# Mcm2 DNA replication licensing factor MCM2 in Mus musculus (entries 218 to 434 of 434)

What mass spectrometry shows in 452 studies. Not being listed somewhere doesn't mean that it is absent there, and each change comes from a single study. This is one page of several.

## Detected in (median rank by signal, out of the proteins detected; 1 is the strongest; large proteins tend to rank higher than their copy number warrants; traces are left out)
- synovial fluid cells: rank 1900 of 3100 (1 study)
- heart left ventricle: rank 1900 of 2900 (1 study)
- lymph node fibroblastic reticular cells: rank 1800 of 2800 (1 study)
- gonadal white adipocytes: rank 3100 of 7600 (1 study)
- splenic red pulp macrophages: rank 2900 of 6400 (1 study)
- liver: rank 2800 of 5900 (22 studies, middle half 1400 to 3900)
- subcutaneous adipose tissue: rank 3500 of 8700 (1 study)
- glomerulus: rank 2500 of 4200 (3 studies, 1600 to 2800)
- cecum: rank 2500 of 4200 (1 study)
- muscle: rank 2400 of 3500 (1 study)
- forebrain excitatory neurons: rank 2900 of 4700 (1 study)
- glomerular endothelial cells: rank 2700 of 4000 (1 study)
- reprogrammed hepatocytes: rank 2600 of 3800 (1 study)
- lung fibroblasts: rank 3600 of 7100 (1 study)
- calvarial osteoblasts: rank 3100 of 4800 (1 study)
- hippocampal neurons: rank 3900 of 7300 (2 studies, 3300 to 4400)
- soleus muscle: rank 3200 of 4800 (1 study)
- microglia: rank 3800 of 6800 (4 studies, 470 to 5500)
- peritoneal macrophages: rank 4000 of 6800 (1 study)
- gonadal adipose tissue: rank 3900 of 6400 (1 study)
- subcutaneous white adipose tissue: rank 3900 of 6100 (3 studies, 2400 to 4600)
- pancreas: rank 4300 of 7000 (3 studies, 900 to 5200)
- diaphragm: rank 4000 of 6100 (1 study)
- glomeruli: rank 5400 of 9700 (1 study)
- primary neurons: rank 5700 of 9200 (1 study)
- thoracic aorta: rank 5500 of 7900 (1 study)
- kidney glomerulus: rank 5900 of 8800 (1 study)

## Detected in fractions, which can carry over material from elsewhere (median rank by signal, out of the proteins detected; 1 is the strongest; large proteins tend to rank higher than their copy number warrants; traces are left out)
- early differentiated embryonic stem cells, chromatin: rank 74 of 4200 (1 study)
- epiblast stem cells, chromatin: rank 84 of 4000 (1 study)
- SCLC cells, extracellular vesicles: rank 150 of 2300 (1 study)
- pancreas, soluble fraction: rank 200 of 4000 (1 study)
- embryonic stem cells, chromatin: rank 220 of 3400 (6 studies, 63 to 810)
- MIN6 cells, extracellular vesicles: rank 120 of 1100 (1 study)
- bone marrow, cytoplasm: rank 350 of 7300 (1 study)
- embryonic stem cells, cytosol: rank 270 of 3300 (1 study)
- embryonic stem cells, nuclear extract: rank 270 of 3200 (2 studies, 240 to 300)
- GT1-7 cells, mitochondria: rank 290 of 3400 (1 study)
- neocortex, 80S ribosomes: rank 260 of 2200 (1 study)
- small intestinal epithelial cells, cytosol: rank 400 of 4900 (1 study)
- hepatic stellate cells, cytosol: rank 330 of 3100 (1 study)
- embryonic stem cells, nucleus: rank 420 of 4200 (3 studies, 150 to 440)
- embryonic fibroblasts, chromatin gradient fraction 4: rank 290 of 1900 (1 study)
- GT1-7 cells, light organelle pellet: rank 410 of 3500 (1 study)
- pluripotent stem cells, chromatin: rank 520 of 5600 (1 study)
- mesothelial cells, cytosol: rank 460 of 4200 (1 study)
- C2C12 cells, cytoplasm: rank 630 of 6900 (1 study)
- mesothelial cells, membranes: rank 590 of 6000 (1 study)
- cancer-associated fibroblasts, culture medium: rank 490 of 3400 (1 study)
- stem cells, chromatin: rank 560 of 4300 (1 study)
- MH-S cells, extracellular vesicles: rank 560 of 4300 (1 study)
- bone marrow, membranes: rank 790 of 8500 (1 study)
- pancreatic cancer cells, culture medium: rank 560 of 2800 (1 study)
- embryonic fibroblasts, membranes: rank 670 of 3700 (1 study)
- bone marrow neutrophils, neutrophil extracellular traps: rank 760 of 4600 (1 study)
- iKras PDAC cells, OOPS organic phase: rank 580 of 2600 (1 study)
- T-cell blasts, T-cell immunological synaptosomes: rank 670 of 3300 (1 study)
- C2C12 cells, nucleus: rank 1100 of 5800 (1 study)
- brain endothelial cells, extracellular vesicles: rank 1100 of 4900 (1 study)
- T-cell blasts, exosomes: rank 860 of 3100 (1 study)
- embryonic stem cells, mitotic chromosomes: rank 880 of 3100 (1 study)
- E0771 LM2 cells, plasma membrane: rank 960 of 3300 (1 study)
- hepatic stellate cells, membranes: rank 1100 of 3900 (1 study)
- bone marrow neutrophils, neutrophil extracellular traps (Mus musculus with SFTS virus): rank 1200 of 4200 (1 study)
- small intestinal epithelial cells, membranes: rank 1700 of 6400 (1 study)

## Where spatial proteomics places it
- cytoplasm (UniProt gives nucleus and chromosome): liver

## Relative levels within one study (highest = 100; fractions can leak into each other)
- blastocyst 100, morula 23, 8-cell embryo 14, metaphase II oocytes 14, down to germinal vesicle oocytes 6
- thymus 100, spleen 20, lung 3
- blastocyst 100, morula 55, 8-cell embryo 53, MII oocytes 52, down to late 2-cell embryo 39
- BV-2 cells 100, microglia 5, cultured microglia 4
- bone marrow 100, spleen 83, small intestine 28, large intestine 27, down to gonadal adipose tissue 7
- paw skin 100, dorsal root ganglion 6
- fractions of neural stem cells: cytosol 100, whole 60, nucleus 45
- fractions of 4T1 cells: small extracellular vesicles 100, large extracellular vesicles 52, blebbisomes 40, 2800 g pellet 22

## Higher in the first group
- primary B cells from mouse lymph nodes, activated in culture; LPS + IL-4 stimulation vs naive: 4.4x (n=3)
- primary B cells from mouse lymph nodes; activated vs naive: 4.7x (n=3)
- CD19+ B cells sorted from lymph nodes of adult C57BL/6 mice; LPS and IL-4 (24 h) vs naive: 3.8x (n=3)
- B cells purified from lymph nodes of adult C57BL/6 mice; anti-CD40 (40 h) vs naive: 2.5x (n=3)
- B cells purified from lymph nodes of adult C57BL/6 mice; anti-CD40 + IL-4 (40 h) vs naive: 5.7x (n=3)
- B cells purified from lymph nodes of adult C57BL/6 mice; anti-IgM (40 h) vs naive: 6.9x (n=3)
- B cells purified from lymph nodes of adult C57BL/6 mice; anti-IgM + anti-CD40 (40 h) vs naive: 6.5x (n=3); this study has 2 more such comparisons
- blastocysts from C57BL/6J female x PWK/PhJ male mice, cultured in vitro from 8-cell embryos vs full-grown oocytes of C57BL/6J female mice; blastocyst vs full-grown oocyte: 4.4x (n=2)
- brain of C57BL/6J mice; 4 weeks vs 1 week of age: 1.8x (n=9)
- C2C12 mouse myotubes; sorafenib vs DMSO: 2x (n=3)
- CD8+ T cells from wild-type mice; CD3/CD28 stimulation for 48 h vs not stimulated, Foxk1 knockout: 2.1x (n=4)
- EpCAM+ colonic epithelial cells sorted from distal colon of C57BL/6 mice; wild-type C. rodentium-attached cells (6 dpi) vs uninfected: 1.4x (n=3)
- EpCAM+ colonic epithelial cells sorted from distal colon of C57BL/6 mice; CRM12 C. rodentium-attached cells (6 dpi) vs uninfected: 1.3x (n=3)
- astrocytes cultured from postnatal cerebral cortex of C57BL/6J mice; EGF + bFGF vs bFGF alone (10-day culture): 2.1x (n=4)
- mouse embryonic fibroblasts and early iPSC colonies during reprogramming with Yamanaka factors; day 3 vs day 0 of reprogramming, CYLD-deficient: 1.5x (n=3)
- isolated glomeruli of mice; anti-THSD7A IgG vs control IgG, in wild-type mice: 3.4x (n=7)
- liver of mice; CDAHFD vs regular chow: 3.2x (n=6)
- liver of mice; 2% cholesterol vs none, both Coasy ASO on CDAHFD: 2.1x (n=6)
- liver of male C57BL/6 mice; CCl4 vs olive oil control: 4.2x (n=3)
- livers of adult female mice after 24 h fasting; hepatocyte Tsc1 knockout with RagA GTP vs wild type: 1.4x (n=4)
- liver of mice; liver-specific Lonp1 knockout vs wild type: 1.7x (n=3)
- cytoplasmic fraction of livers from 3-month-old C57BL/6 mice; hepatocyte-specific Atg7 knockout vs control: 9.4x
- cytoplasmic fraction of livers from 3-month-old C57BL/6 mice; hepatocyte Atg7 knockout with p62 S351A vs control: 5.6x
- liver of mice; partial hepatectomy vs control: 2.5x (n=7)
- distant normal liver tissue of mice with hepatocellular carcinoma; HCC recurrence vs no recurrence: 2.4x (n=7)
- liver of mice; high-fat diet vs normal chow diet: 2.7x (n=8)
- CD11b-positive microglia isolated from cerebrum of mice; APP NL-G-F knock-in vs wild type, 12 months old: 2.2x (n=3)
- naive CD4+ T cells purified from spleens of mice; 24 h activation with anti-CD3/CD28 vs resting, young mice: 4.5x (n=3)
- pancreas of mice; cerulein-induced acute pancreatitis vs sham: 1.6x (n=6)
- cultured NG2-positive pericytes from mouse skin; siRNA knockdown vs negative control siRNA: 1.6x (n=3)
- retina of Oat mutant mouse line; Oat knockout vs heterozygous: 1.6x (n=4)
- right ventricle of mice; Pkp2 conditional knockout vs control: 1.6x (n=5)
- right ventricle of adult mice; chronic hypoxia vs standard chow diet (normoxia): quantified only in RV hypoxia (n=4)
- right ventricle of adult mice; chronic hypoxia added to high-fat diet and L-NAME vs high-fat diet and L-NAME alone: quantified only in RV RV-HFpEF (n=5)
- sorted male germ cells from mouse testis; round spermatids vs late diplotene spermatocytes: 1.9x (n=3)
- sciatic nerve of 4-week-old female mice; spared nerve injury vs sham surgery, 14 days after: 2.4x (n=5)
- sciatic nerve of 4-week-old male mice; spared nerve injury vs sham surgery, 14 days after: quantified only in male 4w SNI d14 (n=6)
- flow-sorted splenic CD4+ T cells from Plasmodium chabaudi-infected mice at day 6 of infection; activated (CD11a-positive) vs control (CD11a-negative) CD4+ T cells, in wild-type mice: 3.2x (n=3)
- flow-sorted splenic CD4+ T cells from Plasmodium chabaudi-infected mice at day 6 of infection; activated (CD11a-positive) vs control (CD11a-negative) CD4+ T cells, in P2rx7 knockout mice: 4.4x (n=3)

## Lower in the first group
- secreted proteins in concentrated culture supernatant of mouse 9091 pancreatic cancer cells; trametinib plus nintedanib (3 days) vs untreated: 1.7x (n=3)
- secreted proteins in concentrated culture supernatant of mouse 9091 pancreatic cancer cells; trametinib plus nintedanib (7 days) vs untreated: 10x (n=3)
- primary B cells from mouse lymph nodes; MYCi361 vs untreated, both activated: 2.6x (n=3)
- membrane fraction of bone marrow cells from INR leukemic mice co-cultured with bone marrow endothelial cells; Compound 27 Elovl1 inhibitor (7 days) vs vehicle: 1.9x (n=3)
- bone marrow-derived macrophages from mice; LPS (48 h) vs untreated, wild type: 5.6x (n=3)
- primary CD4+ T cells from mice transduced with an empty vector; CD3/CD28 activation for 48 h vs non-stimulated, empty vector: 1.6x (n=4)
- cultured dorsal root ganglion explants of adult wild-type mice; oxaliplatin (50 uM, 48 h) vs vehicle: 2.7x (n=4)
- neutrophils differentiated from mouse Hoxb8 cells for 4 days vs mouse Hoxb8 cell-derived progenitors, before differentiation; day 4 neutrophils vs day 0 progenitors, control cells: 1.9x (n=3)
- immortalized bone-marrow-derived macrophages from mice; Pam3CSK4 (100 ng/mL, 6 h) vs untreated: 1.7x (n=3)
- mini-gut organoids grown from mouse Lgr5+ intestinal stem cells in Matrigel; differentiated enterocyte-like state (Wnt inhibition with IWP-2) vs crypt-like state (Wnt stimulation with CHIR99021): 2.6x (n=3)
- mini-gut organoids grown in Matrigel from mouse Lgr5+ intestinal stem cells; differentiated (Wnt inhibition, IWP-2) vs crypt-like (Wnt stimulation, CHIR99021): 2.6x (n=3)
- kidney of C57BL/6J mice; 4 weeks vs 1 week of age: 6.8x (n=10)
- whole lenses of postnatal day 1 C57BL/6J mice vs whole lenses of embryonic day 15.5 C57BL/6J mice; postnatal day 1 vs embryonic day 15.5, wild type: 1.4x (n=3)
- leukemia stem cell-enriched GFP+Kit+ bone marrow cells from mice transplanted with LSK cells transduced with an oncogene; AML1-ETO-driven vs MLL-AF9-driven leukemia: 1.9x (n=4)
- liver of C57BL/6N-background mice; Apc/Smad4 intestinal cancer cachexia vs wild-type littermates, females: 1.5x (n=2)
- liver of C57BL/6N-background mice; Apc/Smad4 intestinal cancer cachexia vs wild-type littermates, males: 1.5x (n=2)
- liver of male C57BL/6 mice; NPLC0393 vs no NPLC0393, both with CCl4: 3x (n=3)
- liver of C57BL/6J mice; 4 weeks vs 1 week of age: 3.9x (n=10)
- liver of mice; treadmill exercise training vs sedentary, both on a high-fat diet: 2.2x (n=8)
- quiescent primary lung fibroblasts from mice, grown to confluence in culture; 450 mOsm/l medium vs 350 mOsm/l control, both at 37 °C: 1.9x (n=2)
- mouse macrophages in culture; Neisseria OMVs (50 µg/mL, 24 h) vs PBS: 1.6x (n=3)
- macrophages differentiated in culture from mouse Hoxb8 progenitors with M-CSF; LPS (100 ng/ml, 24 h) vs untrained: 1.9x (n=4)
- macrophages differentiated in culture from mouse Hoxb8 progenitors with M-CSF; poly(I:C) (10 µg/ml, 24 h) vs untrained: 1.6x (n=4)
- cultured primary mouse mast cells; IL-4 vs untreated: 1.8x (n=4)
- cultured primary mouse mast cells; IgE and IL-4 vs untreated: 2.2x (n=4)
- neocortex lysate of CD-1 mice; E15.5 vs E14: 2.4x (n=3)
- neocortex lysate of CD-1 mice; P0 vs E17: 2.9x (n=3)
- polysome fraction from neocortex of CD-1 mice; E17 vs E15.5: 1.7x (n=3)
- mouse NIH-3T3 fibroblasts; valinomycin vs vehicle: 2.8x (n=3)
- oocytes isolated from mouse ovaries; postnatal day 5 vs day 2: 1.6x (n=6)
- serum-free conditioned medium of mouse RAW264.7 macrophage cells; DMXAA (4 h) vs DMSO: 2.3x (n=3)
- sciatic nerve of C57BL/6J mice; 14-week-old vs 4-week-old females: 4.2x (n=3)
- spleen of C57BL/6J mice; 4 weeks vs 1 week of age: 2.2x (n=10)
- spleen of C57BL/6J mice; 8 weeks vs 4 weeks of age: 2.1x (n=10)
- in vitro polarised CD4+ T cells from spleen and lymph nodes of mice; pathogenic Th2 (TSLP + anti-GITR) vs classical Th2 polarisation, in HDAC1 knockout cells: 1.3x (n=4)

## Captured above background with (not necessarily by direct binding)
- anti-GR ChIP pull-downs from mouse embryonic fibroblasts; anti-GR pull-down vs IgG pull-down, in wild-type cells: 6.9x (n=3)
- streptavidin pull-downs of EdU-labelled DNA-bound proteins from murine polyomavirus-infected C57 mouse embryonic fibroblasts; EdU pulse vs DMSO control, harvested immediately: 5.8x (n=5)
- streptavidin pull-downs of EdU-labelled DNA-bound proteins from murine polyomavirus-infected C57 mouse embryonic fibroblasts; EdU pulse-chase (2 h) vs DMSO control with 2 h chase: 8.1x (n=5)
- anti-FLAG pull-downs from nuclear extracts of mouse E14 embryonic stem cells; Mta3-FLAG pull-down vs untagged control pull-down: 2.1x (n=3, technical repeats)
- anti-FLAG pull-downs from crosslinked chromatin of mouse embryonic stem cells; Morc3-3xFLAG pull-down vs untagged control pull-down: quantified only in Morc3-FLAG (n=3)
- anti-FLAG pull-downs from crosslinked chromatin of mouse embryonic stem cells; wild-type Morc3-3xFLAG rescue pull-down vs untagged control pull-down: 6.7x (n=3)
- streptavidin pull-downs of biotinylated proteins from S-phase synchronized mouse NIH3T3 cells; MCM2-TurboID pull-down vs control: 27000x (n=2)
- anti-CHD1 pull-downs of crosslinked chromatin from mouse prostate adenocarcinoma epithelial cells vs anti-IgG pull-downs of crosslinked chromatin from mouse prostate adenocarcinoma epithelial cells; CHD1 antibody pull-down vs IgG control pull-down: 7.1x (n=2)

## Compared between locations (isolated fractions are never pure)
- Mus musculus; secretory progenitors and deep crypt secretory cells vs stem cells: 4.7x lower (n=3)
- Mus musculus; GFP-positive interneurons vs GFP-negative cells, both from sham mice: 2.6x higher (n=6)
- Mus musculus; Lgr5-high cells vs Lgr5-low cells: 1.6x higher (n=12)
- mouse neural stem cells; nucleus vs cytosol: 2.3x lower (n=4)
- Mus musculus; pDC vs cDC1: 2.9x lower (n=4)
- Mus musculus; pDC vs cDC2: 2.6x lower (n=4)
- Mus musculus; epithelial cell-enriched fraction vs whole jejunum tissue: 1.9x lower (n=9)
- Mus musculus T-cell blasts; TIS vs parental cell lysate: 4.4x lower (n=3)
- Mus musculus T-cell blasts; exosomes vs parental cell lysate: 4.2x lower (n=3)
- Mus musculus T-cell blasts; exosomes vs parental cell lysate: 3.5x lower (n=3)
- Mus musculus; thymus vs spleen: 4.3x higher (n=3)

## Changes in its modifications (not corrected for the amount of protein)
- S11 phosphorylation (P97310): mouse 3T3-L1 adipocytes differentiated in culture; antimycin A vs untreated, both unstimulated: 81x higher (n=4)
- S11 phosphorylation (P97310): mouse Ba/F3 pro-B cells expressing JAK2 V617F; MEK inhibitor vs DMSO: 4.5x higher (n=4)
- S12 phosphorylation (P97310): mouse 3T3-L1 adipocytes differentiated in culture; chronic insulin vs untreated, both insulin-stimulated: 3.9x higher (n=4)
- S139 phosphorylation (P97310): mouse 3T3-L1 adipocytes differentiated in culture; TNF vs untreated, both insulin-stimulated: 2.4x higher (n=4)
- S139 phosphorylation (P97310): mouse 3T3-L1 adipocytes differentiated in culture; dexamethasone vs untreated, both unstimulated: 1.8x lower (n=4)
- S139 phosphorylation (P97310): mouse 3T3-L1 adipocytes differentiated in culture; TNF vs untreated, both unstimulated: 2.6x higher (n=4)
- S139 phosphorylation (P97310): mouse Ba/F3 pro-B cells expressing JAK2; EPO vs untreated, wild-type JAK2: 1.7x lower (n=4)
- S139 phosphorylation (P97310): liver of mice undergoing partial hepatectomy; 48 h after partial hepatectomy vs before (0 h): 22x higher (n=2)
- S139 phosphorylation (P97310): quiescent primary lung fibroblasts from mice, grown to confluence in culture; 450 mOsm/l medium vs 350 mOsm/l control, both at 37 °C: 1.7x lower (n=2)
- S140 phosphorylation (P97310): mouse 3T3-L1 adipocytes differentiated in culture; TNF vs untreated, both insulin-stimulated: 2.4x higher (n=4)
- S140 phosphorylation (P97310): mouse 3T3-L1 adipocytes differentiated in culture; TNF vs untreated, both unstimulated: 2.4x higher (n=4)
- S140 phosphorylation (P97310): liver of mice undergoing partial hepatectomy; 48 h after partial hepatectomy vs before (0 h): 28x higher (n=2)
- S170 phosphorylation (P97310): ULK1/ULK2 double knockout mouse embryonic fibroblasts; human ULK1 re-expression vs vector control, both starved in HBSS: 3.9x higher (n=5)
- S21 phosphorylation (P97310): mouse 3T3-L1 adipocytes differentiated in culture; insulin (100 nM, 10 min) vs no insulin, in dexamethasone-treated cells: 1.6x higher (n=4)
- S21 phosphorylation (P97310): mouse 3T3-L1 adipocytes differentiated in culture; chronic insulin vs untreated, both insulin-stimulated: 2x lower (n=4)
- S21 phosphorylation (P97310): mouse 3T3-L1 adipocytes differentiated in culture; dexamethasone vs untreated, both insulin-stimulated: 1.9x lower (n=4)
- S21 phosphorylation (P97310): mouse 3T3-L1 adipocytes differentiated in culture; TNF vs untreated, both insulin-stimulated: 3.3x higher (n=4)
- S21 phosphorylation (P97310): mouse 3T3-L1 adipocytes differentiated in culture; dexamethasone vs untreated, both unstimulated: 3.3x lower (n=4)
- S21 phosphorylation (P97310): quiescent primary lung fibroblasts from mice, grown to confluence in culture; 450 mOsm/l medium vs 350 mOsm/l control, both at 37 °C: 1.7x lower (n=2)
- S26 phosphorylation (P97310): mouse 3T3-L1 adipocytes differentiated in culture; dexamethasone vs untreated, both insulin-stimulated: 2.3x lower (n=4)
- S26 phosphorylation (P97310): mouse 3T3-L1 adipocytes differentiated in culture; TNF vs untreated, both insulin-stimulated: 4.8x higher (n=4)
- S26 phosphorylation (P97310): mouse Ba/F3 pro-B cells expressing JAK2; EPO vs untreated, wild-type JAK2: 2.1x lower (n=4)
- S26 phosphorylation (P97310): mouse Ba/F3 pro-B cells expressing JAK2; ruxolitinib and EPO vs EPO alone, wild-type JAK2: 2.7x higher (n=4)
- S26 phosphorylation (P97310): mouse Ba/F3 cells expressing FLT3-ITD with the insertion in the juxtamembrane domain; quizartinib (24 h) vs untreated: 2.4x lower (n=4)
- S26 phosphorylation (P97310): mouse NIH3T3 cell clones stably expressing human Erk1; BVD-523 vs no inhibitor, Erk1 R84S, day 3: 2.2x higher (n=3)
- S27 phosphorylation (P97310): mouse 3T3-L1 adipocytes differentiated in culture; dexamethasone vs untreated, both insulin-stimulated: 1.7x lower (n=4)
- S27 phosphorylation (P97310): mouse 3T3-L1 adipocytes differentiated in culture; TNF vs untreated, both insulin-stimulated: 3x higher (n=4)
- S27 phosphorylation (P97310): mouse 3T3-L1 adipocytes differentiated in culture; dexamethasone vs untreated, both unstimulated: 1.7x lower (n=4)
- S27 phosphorylation (P97310): mouse 3T3-L1 adipocytes differentiated in culture; TNF vs untreated, both unstimulated: 2x higher (n=4)
- S27 phosphorylation (P97310): liver of mice undergoing partial hepatectomy; 48 h after partial hepatectomy vs before (0 h): 47x higher (n=2)
- S27 phosphorylation (P97310): quiescent primary lung fibroblasts from mice, grown to confluence in culture; 450 mOsm/l medium vs 350 mOsm/l control, both at 37 °C: 3.9x lower (n=2)
- S27 phosphorylation (P97310): quiescent primary lung fibroblasts from mice, grown to confluence in culture; 32 °C vs 37 °C, both in 350 mOsm/l medium: 3.4x higher (n=2)
- S31 phosphorylation (P97310): mouse Ba/F3 pro-B cells expressing JAK2; JAK2 V617F vs wild-type JAK2, both untreated: 3.2x higher (n=4)
- S31 phosphorylation (P97310): mouse Ba/F3 pro-B cells expressing JAK2; ruxolitinib and EPO vs EPO alone, wild-type JAK2: 3x higher (n=4)
- S381 phosphorylation (P97310): mouse Ba/F3 pro-B cells expressing JAK2; ruxolitinib and EPO vs EPO alone, wild-type JAK2: 2.1x lower (n=4)
- S381 phosphorylation (P97310): mouse Ba/F3 cells expressing FLT3-ITD with the insertion in the tyrosine kinase domain; quizartinib (24 h) vs untreated: 2x higher (n=4)
- S40 phosphorylation (P97310): mouse NMuMG mammary epithelial cells stably expressing the indicated construct; Fgfr2 lacking exon 18 overexpression vs GFP: 2.1x lower (n=4)
- S41 phosphorylation (P97310): mouse 3T3-L1 adipocytes differentiated in culture; TNF vs untreated, both insulin-stimulated: 2.6x higher (n=4)
- S41 phosphorylation (P97310): mouse 3T3-L1 adipocytes differentiated in culture; TNF vs untreated, both unstimulated: 2.1x higher (n=4)
- S41 phosphorylation (P97310): liver of mice undergoing partial hepatectomy; 48 h after partial hepatectomy vs before (0 h): 24x higher (n=2)
- S41 phosphorylation (P97310): quiescent primary lung fibroblasts from mice, grown to confluence in culture; 450 mOsm/l medium vs 350 mOsm/l control, both at 37 °C: 3.1x lower (n=2)
- S41 phosphorylation (P97310): mouse NIH3T3 cell clones stably expressing human Erk1; day 3 vs day 1 after plating, wild-type Erk1: 1.8x higher (n=3)
- S7 phosphorylation (P97310): mouse Ba/F3 pro-B cells expressing JAK2 V617F; Ybx1 shRNA knockdown vs non-targeting shRNA: 3.2x higher (n=4)
- T25 phosphorylation (P97310): mouse 3T3-L1 adipocytes differentiated in culture; dexamethasone vs untreated, both unstimulated: 2.5x lower (n=4)
- T25 phosphorylation (P97310): mouse 3T3-L1 adipocytes differentiated in culture; TNF vs untreated, both unstimulated: 2.7x higher (n=4)
- T25 phosphorylation (P97310): mouse Ba/F3 pro-B cells expressing JAK2; ruxolitinib and EPO vs EPO alone, wild-type JAK2: 2.1x higher (n=4)
- T25 phosphorylation (P97310): mouse NIH3T3 cell clones stably expressing human Erk1; day 3 vs day 1 after plating, Erk1 R84S: 6.7x lower (n=3)
- T39 phosphorylation (P97310): mouse Ba/F3 pro-B cells expressing JAK2 V617F; Ybx1 shRNA knockdown vs non-targeting shRNA: 2.6x higher (n=4)
- Y137 phosphorylation (P97310): mouse 3T3-L1 adipocytes differentiated in culture; dexamethasone vs untreated, both unstimulated: 1.8x lower (n=4)
- Y137 phosphorylation (P97310): mouse Ba/F3 pro-B cells expressing JAK2; EPO vs untreated, wild-type JAK2: 14x higher (n=4)
- Y137 phosphorylation (P97310): mouse Ba/F3 pro-B cells expressing JAK2 V617F; Ybx1 shRNA knockdown vs non-targeting shRNA: 2.1x higher (n=4)